**Cadherin-2 (CDH2), Canis lupus**

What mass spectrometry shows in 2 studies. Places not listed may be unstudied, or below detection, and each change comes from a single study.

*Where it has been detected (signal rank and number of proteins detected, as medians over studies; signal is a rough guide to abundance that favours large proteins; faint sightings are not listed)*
- cerebrospinal fluid; #220 of 1000 (1 study)
- endothelial colony-forming cells; #5000 of 7200 (1 study)

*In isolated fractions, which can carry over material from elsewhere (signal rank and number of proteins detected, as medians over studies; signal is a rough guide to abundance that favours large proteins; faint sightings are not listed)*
- cerebrospinal fluid, depleted of abundant proteins; #230 of 1100 (1 study)
- cerebrospinal fluid, SEC fraction 4; #250 of 1100 (1 study)
- cerebrospinal fluid, SEC fraction 5; #290 of 1200 (1 study)
- cerebrospinal fluid, extracellular vesicles; #380 of 1300 (1 study)

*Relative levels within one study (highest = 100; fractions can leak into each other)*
- fractions of cerebrospinal fluid: depleted of abundant proteins 100, whole 85, SEC fraction 4 69, SEC fraction 5 46, down to extracellular vesicles 39

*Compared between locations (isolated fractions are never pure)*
- SEC fraction 3 (EV-enriched) vs intact CSF — pooled cerebrospinal fluid from dogs — 2.1-fold lower (n=3)